# Mus musculus Insulin-like growth factor-binding protein 3 (Igfbp3)

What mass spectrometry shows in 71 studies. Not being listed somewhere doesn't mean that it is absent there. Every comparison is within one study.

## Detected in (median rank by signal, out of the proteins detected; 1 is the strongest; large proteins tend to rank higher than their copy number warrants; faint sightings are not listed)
* Hepa 1-6 cells — rank 140 of 7800 (1 study)
* somites — rank 150 of 7500 (1 study)
* anterior presomitic mesoderm — rank 170 of 7500 (1 study)
* posterior presomitic mesoderm — rank 180 of 7400 (1 study)
* cerebrospinal fluid — rank 180 of 1500 (6 studies, 130 to 240)
* amniotic fluid — rank 170 of 530 (1 study)
* blood serum — rank 210 of 680 (4 studies, 100 to 320)
* blood plasma — rank 250 of 760 (13 studies, middle half 210 to 300)
* ascites — rank 440 of 1500 (2 studies, 310 to 560)
* afferent mesenteric lymph — rank 220 of 330 (1 study)
* efferent mesenteric lymph — rank 240 of 350 (1 study)
* bronchoalveolar lavage fluid — rank 510 of 1300 (2 studies, 480 to 530)
* blood myeloid cells — rank 1100 of 6000 (1 study)
* neural stem cells — rank 1200 of 4000 (1 study)
* urine — rank 730 of 1300 (2 studies, 350 to 1100)
* synovial fluid — rank 1100 of 2000 (1 study)
* spinal cord stem cell cultures — rank 2300 of 7700 (1 study)
* spinal cord neural stem cells — rank 1900 of 5400 (1 study)
* saliva — rank 1300 of 2200 (1 study)
* lung fibroblasts — rank 3400 of 7100 (1 study)
* cultured microglia — rank 3800 of 7000 (1 study)
* spinal cord macrophages — rank 4300 of 8400 (1 study)
* subcutaneous adipose tissue — rank 4700 of 8700 (1 study)
* visceral adipose tissue — rank 4700 of 8700 (1 study)
* muscle stem cells — rank 4200 of 6900 (1 study)
* brown adipose tissue — rank 4800 of 7900 (1 study)
* kidney — rank 4900 of 7800 (2 studies, 4600 to 5300)
* podocytes — rank 5100 of 7400 (1 study)

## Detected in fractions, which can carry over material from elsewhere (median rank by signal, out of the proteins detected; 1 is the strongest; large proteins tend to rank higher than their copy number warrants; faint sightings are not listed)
* brain endothelial cells, culture medium — rank 7 of 2000 (1 study)
* prostate organoids, culture medium — rank 10 of 310 (1 study)
* blood serum, depleted of abundant proteins — rank 24 of 1700 (2 studies, 20 to 29)
* 8661 pancreatic cancer cells, culture medium — rank 34 of 2600 (1 study)
* astrocytes, culture medium — rank 66 of 3400 (1 study)
* brain endothelial cells, extracellular vesicles — rank 87 of 4900 (1 study)
* pancreatic cancer cells, culture medium — rank 69 of 2800 (1 study)
* 9091 pancreatic cancer cells, culture medium — rank 100 of 2700 (1 study)
* blood plasma, extracellular vesicles — rank 80 of 1500 (1 study)
* keratinocytes, culture medium — rank 41 of 330 (1 study)
* dermal fibroblasts, extracellular matrix — rank 40 of 250 (1 study)
* dermal fibroblasts, culture medium — rank 110 of 1200 (2 studies, 88 to 130)
* reprogrammed hepatocytes, culture medium — rank 160 of 1700 (1 study)
* kidney, nuclear extract — rank 410 of 7200 (1 study)
* blood serum, LDL — rank 96 of 400 (1 study)
* blood serum, VLDL — rank 210 of 960 (1 study)
* bone marrow neutrophils, neutrophil extracellular traps (Mus musculus with SFTS virus) — rank 460 of 4200 (1 study)
* lung, nuclear extract — rank 780 of 7400 (1 study)
* dermal microvascular endothelial cells, extracellular vesicles — rank 670 of 3300 (1 study)
* cortical cultures, culture medium — rank 610 of 2500 (1 study)

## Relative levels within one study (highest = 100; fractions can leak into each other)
* cultured microglia 100, microglia 4, BV-2 cells 3

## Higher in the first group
* CYLD-deficient vs wild-type, day 4 of reprogramming, in mouse embryonic fibroblasts and early iPSC colonies during reprogramming with Yamanaka factors: quantified only in KO day 4 (n=3)
* 6-AN/Cys@ZIF-8 (24 h) vs untreated, in mouse Hepa1-6 hepatoma cells: 3-fold (n=4)
* Slc33a1 knockout with empty vector vs Slc33a1 cDNA add-back, in Slc33a1 knockout KPK mouse lung cancer cells: 2-fold (n=3)
* proximal tubule megalin deletion vs Cre-negative control, before cardiac arrest and CPR, in 24 h urine collections from adult LRP2(fl/fl);apoE-Cre mice: 14-fold (n=2)

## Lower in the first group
* trametinib plus nintedanib (3 days) vs untreated, in secreted proteins in concentrated culture supernatant of mouse 9091 pancreatic cancer cells: 8.2-fold (n=3)
* trametinib plus nintedanib (7 days) vs untreated, in secreted proteins in concentrated culture supernatant of mouse 9091 pancreatic cancer cells: 4.3-fold (n=3)
* Stab2 knockout vs Stab2 wild type, both on ApoE knockout background, in blood plasma of ApoE knockout mice: 4.1-fold (n=5)
* Stab2 knockout vs wild type, in blood plasma of mice: 6.1-fold (n=5)
* HFpEF model (high-fat diet plus angiotensin II, vehicle) vs sham control on chow, in blood plasma of aged female C57BL/6J mice: 1.8-fold (n=6)
* 5 days after Trypanosoma brucei brucei infection vs before infection, in control Black mice, in blood plasma of C57BL/6 (Black) mice: 3.9-fold (n=4)
* 5 days after Trypanosoma brucei brucei infection vs before infection, in haptoglobin-knockout mice, in blood plasma of haptoglobin-knockout mice: 2.8-fold (n=4)
* 12 days after Trypanosoma brucei brucei infection vs before infection, in control Black mice, in blood plasma of C57BL/6 (Black) mice: 2.8-fold (n=3)
* 12 days after Trypanosoma brucei brucei infection vs before infection, in haptoglobin-knockout mice, in blood plasma of haptoglobin-knockout mice: 3.3-fold (n=3)
* 1 µM angiotensin II vs control, in small extracellular vesicles from mouse brain endothelial cells: 1.8-fold (n=3)
* CD3/CD28 activation for 24 h vs non-stimulated, empty vector, in primary CD4+ T cells from mice transduced with an empty vector: 1.9-fold (n=4)
* CD3/CD28 activation for 48 h vs non-stimulated, empty vector, in primary CD4+ T cells from mice transduced with an empty vector: 1.7-fold (n=4)
* 18 months vs 3 months of age, A30P transgenic, in cerebrospinal fluid of mice: 1.6-fold (n=6)
* oxaliplatin (25 uM, 48 h) vs vehicle, in cultured dorsal root ganglion explants of adult wild-type mice: 3-fold (n=4)
* TGFB1 vs untreated, in wild-type hepatocytes, in conditioned medium (secretome) of cultured wild-type mouse hepatocytes: 2.1-fold (n=4)
* TGFB1 vs untreated, in c-Rel knockout hepatocytes, in conditioned medium (secretome) of cultured c-Rel knockout mouse hepatocytes: 2-fold (n=4)
* 4 weeks vs 1 week of age, in kidney of C57BL/6J mice: 1.7-fold (n=10)
* bleomycin-induced fibrosis at day 28 vs healthy day 0, in lung tissue of mice: 1.6-fold (n=4)
* 450 mOsm/l medium vs 350 mOsm/l control, both at 37 °C, in quiescent primary lung fibroblasts from mice, grown to confluence in culture: 1.4-fold (n=2)
* 32 °C vs 37 °C, both in 350 mOsm/l medium, in quiescent primary lung fibroblasts from mice, grown to confluence in culture: 1.3-fold (n=2)
* Ndufs4 knockout vs non-targeting control, in allograft tumors of mouse melanoma cells grown in C57BL/6 mice: 1.4-fold (n=4)
* BB94 vs DMSO, in conditioned medium of cultured pancreatic cancer cells derived from KPCP mouse tumors: 2.1-fold (n=3)
* 24 h 2D culture of primary hepatocytes vs whole liver, in primary hepatocytes isolated from liver of adult male C57BL/6NTac mice and 2D-cultured vs liver of adult male C57BL/6NTac mice: quantified only in Liver (n=8)
* 4 weeks vs 1 week of age, in spleen of C57BL/6J mice: quantified only in 1 week (n=10)

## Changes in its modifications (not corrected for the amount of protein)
* S202 phosphorylation (P47878): 450 mOsm/l medium vs 350 mOsm/l control, both at 37 °C, in quiescent primary lung fibroblasts from mice, grown to confluence in culture: 1.7-fold lower (n=2)
* S202 phosphorylation (P47878): 32 °C vs 37 °C, both in 350 mOsm/l medium, in quiescent primary lung fibroblasts from mice, grown to confluence in culture: 1.5-fold lower (n=2)